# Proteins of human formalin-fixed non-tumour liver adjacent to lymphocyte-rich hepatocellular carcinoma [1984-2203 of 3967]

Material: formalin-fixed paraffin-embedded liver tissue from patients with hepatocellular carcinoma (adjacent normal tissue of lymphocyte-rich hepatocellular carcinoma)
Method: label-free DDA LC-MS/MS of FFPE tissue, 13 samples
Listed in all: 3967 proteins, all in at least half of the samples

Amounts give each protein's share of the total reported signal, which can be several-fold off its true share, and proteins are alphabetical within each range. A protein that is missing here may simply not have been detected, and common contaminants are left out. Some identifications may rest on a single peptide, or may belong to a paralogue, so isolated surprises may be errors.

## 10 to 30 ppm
Symbol	Protein
AARSD1	Alanyl-tRNA editing protein Aarsd1
ADD3	Gamma-adducin
AHSG	Alpha-2-HS-glycoprotein
AIP	AH receptor-interacting protein
ALG5	Dolichyl-phosphate beta-glucosyltransferase
AOC3	Amine oxidase [copper-containing] 3
AP2M1	AP-2 complex subunit mu
APOOL	MICOS complex subunit MIC27
ARAF	Serine/threonine-protein kinase A-Raf
ARHGEF10L	Rho guanine nucleotide exchange factor 10-like protein
ARL3	ADP-ribosylation factor-like protein 3
ARMC6	Armadillo repeat-containing protein 6
ARMT1	Damage-control phosphatase ARMT1
ARPC3	Actin-related protein 2/3 complex subunit 3
ATL3	Atlastin-3
ATP6V0D1	V-type proton ATPase subunit d 1
BASP1	Brain acid soluble protein 1
BCAM	Basal cell adhesion molecule
BLMH	Bleomycin hydrolase
BZW2	eIF5-mimic protein 1
C19orf12	Protein C19orf12
C2	Complement C2
CA14	Carbonic anhydrase 14
CACYBP	Calcyclin-binding protein
CAMK2D	Calcium/calmodulin-dependent protein kinase type II subunit delta
CAPG	Macrophage-capping protein
CCDC124	Coiled-coil domain-containing protein 124
CD9	CD9 antigen
CDC37	Hsp90 co-chaperone Cdc37
CELF1	CUGBP Elav-like family member 1
CERS2	Ceramide synthase 2
CFAP20	Cilia- and flagella-associated protein 20
CHID1	Chitinase domain-containing protein 1
CIAO2A	Cytosolic iron-sulfur assembly component 2A
CKB	Creatine kinase B-type
CLPB	Mitochondrial disaggregase
CLPP	ATP-dependent Clp protease proteolytic subunit, mitochondrial
COA6	Cytochrome c oxidase assembly factor 6 homolog
COL4A1	Collagen alpha-1(IV) chain
COPS2	COP9 signalosome complex subunit 2
COQ3	Ubiquinone biosynthesis O-methyltransferase, mitochondrial
COX5A	Cytochrome c oxidase subunit 5A, mitochondrial
CPSF7	Cleavage and polyadenylation specificity factor subunit 7
CYBC1	Cytochrome b-245 chaperone 1
D2HGDH	D-2-hydroxyglutarate dehydrogenase, mitochondrial
DAG1	Dystroglycan 1
DENND10	DENN domain-containing protein 10
DENR	Density-regulated protein
DHFR	Dihydrofolate reductase
DHRS11	Dehydrogenase/reductase SDR family member 11
DHRS2	Dehydrogenase/reductase SDR family member 2, mitochondrial
DHX57	Putative ATP-dependent RNA helicase DHX57
DIO1	Type I iodothyronine deiodinase
DNAJC13	DnaJ homolog subfamily C member 13
DPP9	Dipeptidyl peptidase 9
DTNA	Dystrobrevin alpha
EHBP1L1	EH domain-binding protein 1-like protein 1
EI24	Etoposide-induced protein 2.4 homolog
EIF2B4	Translation initiation factor eIF2B subunit delta
EIF3K	Eukaryotic translation initiation factor 3 subunit K
EIF4G2	Eukaryotic translation initiation factor 4 gamma 2
EMC2	ER membrane protein complex subunit 2
ENOPH1	Enolase-phosphatase E1
ENPP1	Ectonucleotide pyrophosphatase/phosphodiesterase family member 1
EPPK1	Epiplakin
ERLIN2	Erlin-2
ETFRF1	Electron transfer flavoprotein regulatory factor 1
FARP1	FERM, ARHGEF and pleckstrin domain-containing protein 1
FEN1	Flap endonuclease 1
FNTA	Protein farnesyltransferase/geranylgeranyltransferase type-1 subunit alpha
GALK2	N-acetylgalactosamine kinase
GDI1	Rab GDP dissociation inhibitor alpha
GGCT	Gamma-glutamylcyclotransferase
GLA	Alpha-galactosidase A
GLG1	Golgi apparatus protein 1
GLRX3	Glutaredoxin-3
GMFB	Glia maturation factor beta
GMFG	Glia maturation factor gamma
GMPS	GMP synthase [glutamine-hydrolyzing]
GRB14	Growth factor receptor-bound protein 14
GTF2I	General transcription factor II-I
HBG2	Hemoglobin subunit gamma-2
HDAC2	Histone deacetylase 2
HECTD1	E3 ubiquitin-protein ligase HECTD1
HS1BP3	HCLS1-binding protein 3
IFI16	Gamma-interferon-inducible protein 16
IGF2R	Cation-independent mannose-6-phosphate receptor
IGHV3-7	Immunoglobulin heavy variable 3-7
IGHV5-51	Immunoglobulin heavy variable 5-51
IGKV4-1	Immunoglobulin kappa variable 4-1
IL16	Pro-interleukin-16
ITCH	E3 ubiquitin-protein ligase Itchy homolog
KHDRBS1	KH domain-containing, RNA-binding, signal transduction-associated protein 1
LAMTOR1	Ragulator complex protein LAMTOR1
LARS1	Leucine--tRNA ligase, cytoplasmic
LBP	Lipopolysaccharide-binding protein
LETM1	Mitochondrial proton/calcium exchanger protein
LRPAP1	Alpha-2-macroglobulin receptor-associated protein
LRRC40	Leucine-rich repeat-containing protein 40
LYPLA2	Acyl-protein thioesterase 2
LYRM4	LYR motif-containing protein 4
MAIP1	m-AAA protease-interacting protein 1, mitochondrial
MAN2B2	Epididymis-specific alpha-mannosidase
MAP4	Microtubule-associated protein 4
MAPK1	Mitogen-activated protein kinase 1
MCM5	DNA replication licensing factor MCM5
MFAP4	Microfibril-associated glycoprotein 4
MMP12	Macrophage metalloelastase
MPDU1	Mannose-P-dolichol utilization defect 1 protein
MPG	DNA-3-methyladenine glycosylase
MRPL18	Large ribosomal subunit protein uL18m
MRPL22	Large ribosomal subunit protein uL22m
MRPL38	Large ribosomal subunit protein mL38
MRPL58	Large ribosomal subunit protein mL62
MRPS16	Small ribosomal subunit protein bS16m
MRPS21	Small ribosomal subunit protein bS21m
MRPS7	Small ribosomal subunit protein uS7m
MSRB2	Methionine-R-sulfoxide reductase B2, mitochondrial
MT-CYB	Cytochrome b
MVK	Mevalonate kinase
MYH11	Myosin-11
MYO1D	Unconventional myosin-Id
NAAA	N-acylethanolamine-hydrolyzing acid amidase
NARS2	Asparaginyl-tRNA synthetase
NAT8	N-acetyltransferase 8
NCKAP1L	Nck-associated protein 1-like
NCSTN	Nicastrin
NDUFB8	NADH dehydrogenase [ubiquinone] 1 beta subcomplex subunit 8, mitochondrial
NENF	Neudesin
NES	Nestin
NHLRC3	NHL repeat-containing protein 3
NIBAN1	Protein Niban 1
NPLOC4	Nuclear protein localization protein 4 homolog
NRAS	GTPase NRas
NSUN2	RNA cytosine C(5)-methyltransferase NSUN2
NUDT14	Uridine diphosphate glucose pyrophosphatase NUDT14
OAS2	2'-5'-oligoadenylate synthase 2
OSGEP	tRNA N6-adenosine threonylcarbamoyltransferase
OXSR1	Serine/threonine-protein kinase OSR1
PCMT1	Protein-L-isoaspartate(D-aspartate) O-methyltransferase
PDF	Peptide deformylase, mitochondrial
PGAM4	Probable phosphoglycerate mutase 4
PKP2	Plakophilin-2
PLAA	Phospholipase A-2-activating protein
PNPLA6	Patatin-like phospholipase domain-containing protein 6
POFUT1	GDP-fucose protein O-fucosyltransferase 1
PPFIA1	Liprin-alpha-1
PPP1CA	Serine/threonine-protein phosphatase PP1-alpha catalytic subunit
PPP2CB	Serine/threonine-protein phosphatase 2A catalytic subunit beta isoform
PPP2R2A	Serine/threonine-protein phosphatase 2A 55 kDa regulatory subunit B alpha isoform
PSPH	Phosphoserine phosphatase
PTGES2	Prostaglandin E synthase 2
PTGR3	Prostaglandin reductase 3
PTK2	Focal adhesion kinase 1
PTP4A1	Protein tyrosine phosphatase type IVA 1
PTRHD1	Putative peptidyl-tRNA hydrolase PTRHD1
QKI	KH domain-containing RNA-binding protein QKI
RAB10	Ras-related protein Rab-10
RAB13	Ras-related protein Rab-13
RAB29	Ras-related protein Rab-7L1
RAB43	Ras-related protein Rab-43
RAP1B	Ras-related protein Rap-1b
RBM12	RNA-binding protein 12
REEP6	Receptor expression-enhancing protein 6
RELA	Transcription factor p65
RHEB	GTP-binding protein Rheb
RHOT2	Mitochondrial Rho GTPase 2
RPS4Y1	Small ribosomal subunit protein eS4, Y isoform 1
RPS6KA3	Ribosomal protein S6 kinase alpha-3
RPS6KA4	Ribosomal protein S6 kinase alpha-4
RRAGC	Ras-related GTP-binding protein C
SART3	Spliceosome associated factor 3, U4/U6 recycling protein
SCFD1	Sec1 family domain-containing protein 1
SDR39U1	Epimerase family protein SDR39U1
SERPINA6	Corticosteroid-binding globulin
SF3A3	Splicing factor 3A subunit 3
SF3B2	Splicing factor 3B subunit 2
SFXN5	Sideroflexin-5
SIGLEC1	Sialoadhesin
SNRPGP15	Putative small nuclear ribonucleoprotein G-like protein 15
SON	Protein SON
SORBS1	Sorbin and SH3 domain-containing protein 1
SPTBN2	Spectrin beta chain, non-erythrocytic 2
SRRT	Serrate RNA effector molecule homolog
STAB2	Stabilin-2
STX4	Syntaxin-4
SUCLA2	Succinate--CoA ligase [ADP-forming] subunit beta, mitochondrial
SUPT16H	FACT complex subunit SPT16
SUPV3L1	ATP-dependent RNA helicase SUPV3L1, mitochondrial
SUSD2	Sushi domain-containing protein 2
SYNE2	Nesprin-2
SYNGR2	Synaptogyrin-2
SYPL1	Synaptophysin-like protein 1
TFRC	Transferrin receptor protein 1
TIAL1	Nucleolysin TIAR
TK2	Thymidine kinase 2, mitochondrial
TMED5	Transmembrane emp24 domain-containing protein 5
TMEM11	Transmembrane protein 11, mitochondrial
TMEM167A	Protein kish-A
TMEM43	Transmembrane protein 43
TMEM63A	Mechanosensitive cation channel TMEM63A
TMEM65	Transmembrane protein 65
TNFAIP8L1	Tumor necrosis factor alpha-induced protein 8-like protein 1
TNFRSF11B	Tumor necrosis factor receptor superfamily member 11B
TNPO1	Transportin-1
TNS3	Tensin-3
TOM1	Target of Myb1 membrane trafficking protein
TOR1A	Torsin-1A
TOR1AIP1	Torsin-1A-interacting protein 1
TPM4	Tropomyosin alpha-4 chain
TPSAB1	Tryptase alpha/beta-1
TRADD	Tumor necrosis factor receptor type 1-associated DEATH domain protein
TRMT10C	tRNA methyltransferase 10 homolog C
UBA2	SUMO-activating enzyme subunit 2
UCHL3	Ubiquitin carboxyl-terminal hydrolase isozyme L3
UQCR10	Cytochrome b-c1 complex subunit 9
VDAC3	Non-selective voltage-gated ion channel VDAC3
VPS4A	Vacuolar protein sorting-associated protein 4A
WASF2	Actin-binding protein WASF2
WASL	Actin nucleation-promoting factor WASL